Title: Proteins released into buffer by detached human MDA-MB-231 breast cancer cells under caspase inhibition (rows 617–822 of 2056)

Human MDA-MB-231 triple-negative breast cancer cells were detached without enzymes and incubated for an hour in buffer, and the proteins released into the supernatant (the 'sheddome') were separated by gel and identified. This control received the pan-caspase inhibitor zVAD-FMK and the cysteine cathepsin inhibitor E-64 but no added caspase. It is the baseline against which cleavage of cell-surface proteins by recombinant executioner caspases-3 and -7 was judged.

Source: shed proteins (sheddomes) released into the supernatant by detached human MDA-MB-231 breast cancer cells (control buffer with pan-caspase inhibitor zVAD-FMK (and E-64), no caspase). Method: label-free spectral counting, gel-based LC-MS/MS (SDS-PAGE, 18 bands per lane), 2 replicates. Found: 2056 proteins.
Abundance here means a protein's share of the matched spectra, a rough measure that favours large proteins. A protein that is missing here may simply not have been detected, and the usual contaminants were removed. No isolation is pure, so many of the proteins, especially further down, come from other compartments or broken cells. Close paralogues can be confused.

617. DCPS; 0.036%, known location: cytoplasm and nucleus
618. RPL13A; 0.036%, known location: cytoplasm
619. UBA2; 0.036%, known location: cytoplasm and nucleus
620. UGDH; 0.036%
621. SCRIB; 0.036%, known location: cell membrane and cell junction
622. RPL13; 0.036%, known location: cytoplasm
623. COPS4; 0.036%, known location: cytoplasm and nucleus
624. NUDC; 0.036%, known location: cytoplasm and cytoskeleton
625. ARL3; 0.036%, known location: Golgi and cytoplasm
626. HNRNPA0; 0.036%, known location: nucleus
627. DHPS; 0.036%
628. USP15; 0.036%, known location: cytoplasm and nucleus
629. ACTR1B; 0.035%, known location: cytoplasm and cytoskeleton
630. ENO2; 0.035%, known location: cytoplasm and cell membrane
631. SART3; 0.035%, known location: nucleus and nucleoplasm
632. LRRFIP1; 0.035%, known location: nucleus and cytoplasm
633. ANP32B; 0.035%, known location: nucleus and cytoplasm
634. PSMA4; 0.035%, known location: cytoplasm and nucleus
635. EIF1; 0.035%, known location: cytoplasm
636. PPM1G; 0.035%, known location: cytoplasm and membrane
637. ASNS; 0.035%
638. PDE12; 0.035%, known location: mitochondrion
639. AP2A2; 0.035%, known location: cell membrane and membrane
640. HNRNPM; 0.035%, known location: nucleus and nucleolus
641. GNE; 0.034%, known location: cytoplasm and cytosol
642. CSNK2A1/CSNK2A3; 0.034%, known location: nucleus
643. CNOT1; 0.034%, known location: cytoplasm and p-body
644. CSF1; 0.034%, known location: cell membrane and secreted
645. VPS26A; 0.034%, known location: cytoplasm and endosome membrane
646. MAGOHB; 0.034%, known location: nucleus
647. TPR; 0.034%, known location: nucleus and nuclear pore complex
648. LGALS1; 0.034%, known location: secreted and extracellular space
649. SRSF7; 0.034%, known location: nucleus and cytoplasm
650. CNN2; 0.034%
651. CDK2; 0.034%, known location: cytoplasm and cytoskeleton
652. BAX; 0.034%, known location: mitochondrion and cytoplasm
653. ENPP1; 0.034%, known location: cell membrane and basolateral cell membrane
654. RPS19; 0.034%, known location: cytoplasm and nucleus
655. MAPK14; 0.034%, known location: cytoplasm and nucleus
656. AP1M1; 0.034%, known location: Golgi and cytoplasmic vesicle
657. YBX1; 0.034%, known location: cytoplasm and nucleus
658. UBQLN1; 0.034%, known location: cytoplasm and nucleus
659. RAP1GDS1; 0.034%, known location: cytoplasm and cytosol
660. PPP2R2A; 0.034%
661. NT5C2; 0.034%, known location: cytoplasm and cytosol
662. TFG; 0.034%, known location: endoplasmic reticulum
663. DDT/DDTL; 0.034%, known location: cytoplasm
664. SCRN1; 0.034%, known location: cytoplasm
665. EPS15L1; 0.034%, known location: cell membrane and nucleus
666. ARHGEF1; 0.034%, known location: cytoplasm and membrane
667. MAGED2; 0.033%
668. SEC24A; 0.033%, known location: cytoplasmic vesicle and copii-coated vesicle membrane
669. RPL12; 0.033%, known location: cytoplasm
670. NAE1; 0.033%, known location: cell membrane
671. NIT2; 0.033%, known location: cytoplasm
672. SAE1; 0.033%, known location: nucleus
673. MTOR; 0.033%, known location: lysosome and endoplasmic reticulum
674. ATXN10; 0.033%, known location: cytoplasm and perinuclear region
675. SEPHS1; 0.033%, known location: cell membrane and nucleus
676. HSPB1; 0.033%, known location: cytoplasm and nucleus
677. EIF5; 0.033%, known location: cytoplasm
678. PAPSS2; 0.033%
679. PPM1F; 0.033%
680. LYPLA2; 0.033%, known location: cytoplasm
681. NMT1; 0.032%, known location: cytoplasm and cytosol
682. AP1B1; 0.032%, known location: Golgi and cytoplasmic vesicle
683. PARP1; 0.032%, known location: chromosome and nucleus
684. DLGAP5; 0.032%, known location: nucleus and cytoplasm
685. TRIM28; 0.032%, known location: nucleus
686. NPLOC4; 0.032%, known location: cytoplasm and cytosol
687. SWAP70; 0.032%, known location: cytoplasm and cell membrane
688. HMGB2; 0.031%, known location: nucleus and chromosome
689. GSR; 0.031%, known location: mitochondrion and cytoplasm
690. RAB2A; 0.031%, known location: endoplasmic reticulum and melanosome
691. UBE2N/UBE2NL; 0.031%, known location: nucleus and cytoplasm
692. PRKACA; 0.031%, known location: cytoplasm and cell membrane
693. ANXA7; 0.031%
694. HMGB3; 0.031%, known location: nucleus and chromosome
695. PRDX5; 0.031%, known location: mitochondrion and cytoplasm
696. RPS14; 0.031%, known location: cytoplasm and nucleus
697. HNRNPA3; 0.031%, known location: nucleus
698. GOLGA3; 0.031%, known location: cytoplasm and Golgi
699. TUBB8; 0.031%, known location: cytoplasm and cytoskeleton
700. STRAP; 0.031%, known location: cytoplasm and nucleus
701. EIF2B5; 0.031%, known location: cytoplasm and cytosol
702. PUF60; 0.031%, known location: nucleus
703. MTPN; 0.031%, known location: cytoplasm and nucleus
704. FXR1; 0.031%, known location: cytoplasm and cytoplasmic ribonucleoprotein granule
705. RUVBL1; 0.031%, known location: nucleus and nucleoplasm
706. ARHGAP29; 0.031%
707. PABPC4; 0.031%, known location: cytoplasm
708. THRAP3; 0.03%, known location: nucleus and nucleoplasm
709. COPS2; 0.03%, known location: cytoplasm and nucleus
710. COMT; 0.03%, known location: cytoplasm and cell membrane
711. RPL14; 0.03%, known location: cytoplasm
712. FAM114A1; 0.03%, known location: cytoplasm
713. DUSP3; 0.03%, known location: nucleus and cytoplasm
714. UBE4A; 0.03%, known location: cytoplasm
715. HTT; 0.03%, known location: cytoplasm and nucleus
716. CSTF3; 0.03%, known location: nucleus
717. UNC45A; 0.03%, known location: cytoplasm and perinuclear region
718. RAB5C; 0.03%, known location: cell membrane and early endosome membrane
719. OSGEP; 0.03%, known location: cytoplasm and nucleus
720. S100A11; 0.03%, known location: cytoplasm and nucleus
721. ISG15; 0.03%, known location: cytoplasm and secreted
722. BUB3; 0.03%, known location: nucleus and chromosome
723. ARFIP1; 0.03%, known location: Golgi
724. DYNC1LI1; 0.03%, known location: cytoplasm and chromosome
725. VBP1; 0.03%, known location: cytoplasm and nucleus
726. SAMD9; 0.03%, known location: cytoplasm
727. DUT; 0.03%, known location: nucleus and mitochondrion
728. PIN1; 0.03%, known location: nucleus and cytoplasm
729. TRIP10; 0.03%, known location: cytoplasm and cytoskeleton
730. PFDN5; 0.03%, known location: nucleus and cytoplasm
731. IFT25; 0.03%, known location: cell projection and cilium
732. RPL18; 0.03%, known location: cytoplasm and cytosol
733. BZW1; 0.03%
734. ARPC3; 0.03%, known location: cytoplasm and cytoskeleton
735. IFIT5; 0.029%, known location: cell projection and ruffle membrane
736. EDC4; 0.029%, known location: cytoplasm and p-body
737. RAD23B; 0.029%, known location: nucleus and cytoplasm
738. TUBA1A/TUBA3E; 0.029%, known location: cytoplasm and cytoskeleton
739. DDX6; 0.029%, known location: cytoplasm and p-body
740. RCC1; 0.029%, known location: nucleus and chromosome
741. NHLRC2; 0.029%, known location: cytoplasm and cytosol
742. PSMB8; 0.029%, known location: cytoplasm and nucleus
743. SNRPD2; 0.028%, known location: cytoplasm and cytosol
744. UBE2L3; 0.028%, known location: nucleus and cytoplasm
745. PTPA; 0.028%, known location: cytoplasm and nucleus
746. MAP2K2; 0.028%, known location: cytoplasm and membrane
747. TXNL1; 0.028%, known location: cytoplasm and nucleus
748. EEF1E1; 0.028%, known location: cytoplasm and cytosol
749. NIF3L1; 0.028%, known location: cytoplasm and nucleus
750. AP2S1; 0.028%, known location: cell membrane and membrane
751. PGPEP1; 0.028%, known location: cytoplasm
752. PCYT2; 0.028%
753. AIP; 0.028%, known location: cytoplasm
754. RPS24; 0.028%, known location: cytoplasm and nucleus
755. CSTB; 0.028%, known location: cytoplasm and nucleus
756. ITPA; 0.028%, known location: cytoplasm
757. RRBP1; 0.028%, known location: endoplasmic reticulum
758. RPS8; 0.028%, known location: cytoplasm and membrane
759. CUL1; 0.028%
760. AMY2A/AMY2B; 0.028%, known location: secreted and extracellular space
761. THOP1; 0.028%, known location: cytoplasm
762. TXNDC17; 0.028%, known location: cytoplasm
763. TRIM25; 0.028%, known location: cytoplasm and stress granule
764. EIF4G3; 0.027%
765. SKP1; 0.027%
766. RAB21; 0.027%, known location: endoplasmic reticulum and Golgi
767. PPME1; 0.027%
768. ARPC1A; 0.027%, known location: cytoplasm and cytoskeleton
769. ESD; 0.027%, known location: cytoplasm and cytoplasmic vesicle
770. CFAP20; 0.027%, known location: nucleus and cytoplasm
771. CAB39; 0.027%, known location: cytoplasm
772. NAXE; 0.027%, known location: mitochondrion and secreted
773. PRKAR2A; 0.027%, known location: cytoplasm and cell membrane
774. SEC23IP; 0.027%, known location: cytoplasmic vesicle and copii-coated vesicle membrane
775. DDX46; 0.027%, known location: nucleus and cajal body
776. ARL1; 0.027%, known location: Golgi and membrane
777. GNPNAT1; 0.027%, known location: Golgi and endosome membrane
778. ERCC6L; 0.027%, known location: chromosome and centromere
779. DYNLRB1/DYNLRB2; 0.027%, known location: cytoplasm and cytoskeleton
780. YWHAH; 0.027%
781. DDX42; 0.027%, known location: cytoplasm and nucleus
782. NACA; 0.027%, known location: cytoplasm and nucleus
783. ATP1A1; 0.027%, known location: cell membrane and basolateral cell membrane
784. PCNA; 0.027%, known location: nucleus
785. FBP1; 0.027%
786. HYI; 0.027%
787. RPL38; 0.027%, known location: cytoplasm
788. TIMP3; 0.027%, known location: secreted and extracellular space
789. PITPNB; 0.027%, known location: Golgi and endoplasmic reticulum
790. OSBP; 0.026%, known location: cytoplasm and cytosol
791. EHD4; 0.026%, known location: early endosome membrane and recycling endosome membrane
792. ELP1; 0.026%, known location: cytoplasm and nucleus
793. SNX2; 0.026%, known location: early endosome membrane and cell projection
794. SEC24D; 0.026%, known location: cytoplasmic vesicle and copii-coated vesicle membrane
795. FKBP1A; 0.026%, known location: cytoplasm and cytosol
796. MIF; 0.026%, known location: secreted and cytoplasm
797. METAP2; 0.026%, known location: cytoplasm
798. FUBP1; 0.026%, known location: nucleus
799. GOLGA4; 0.026%, known location: cytoplasm and Golgi
800. WDR44; 0.026%, known location: cytoplasm and cytosol
801. RRAS; 0.026%, known location: cell membrane
802. ALDH9A1; 0.026%, known location: cytoplasm and cytosol
803. RPS11; 0.026%, known location: cytoplasm and nucleus
804. CTSC; 0.026%, known location: lysosome
805. CHD4; 0.025%, known location: nucleus and cytoplasm
806. CTBP1; 0.025%, known location: cytoplasm and nucleus
807. BTF3L4; 0.025%
808. UBA3; 0.025%
809. LRRC59; 0.025%, known location: microsome membrane and endoplasmic reticulum
810. COMMD4; 0.025%, known location: cytoplasm and nucleus
811. RPL6; 0.025%, known location: cytoplasm and cytosol
812. ADISSP; 0.025%, known location: secreted
813. UBASH3B; 0.025%, known location: cytoplasm and nucleus
814. TWF1; 0.025%, known location: cytoplasm and cytoskeleton
815. LRRC20; 0.025%
816. HEBP1; 0.025%, known location: cytoplasm
817. PRPF19; 0.025%, known location: nucleus and nucleoplasm
818. SMC3; 0.025%, known location: nucleus and chromosome
819. AKR1A1; 0.025%, known location: cytoplasm and cytosol
820. AKR7A2; 0.025%, known location: mitochondrion and Golgi
821. TBCE; 0.025%, known location: cytoplasm and cytoskeleton
822. RPS6; 0.025%, known location: cytoplasm and nucleus